# rpsG – 30S ribosomal protein S7 in Vibrio parahaemolyticus

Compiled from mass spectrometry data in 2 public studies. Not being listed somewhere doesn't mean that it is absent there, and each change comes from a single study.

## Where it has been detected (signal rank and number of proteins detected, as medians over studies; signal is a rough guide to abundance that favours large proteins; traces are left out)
biofilm: no. 31 of 1600 (1 study)
cultured cells: no. 39 of 2200 (1 study)

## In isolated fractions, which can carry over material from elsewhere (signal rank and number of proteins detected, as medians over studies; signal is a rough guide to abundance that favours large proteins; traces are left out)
cultured cells, culture medium: no. 150 of 790 (1 study)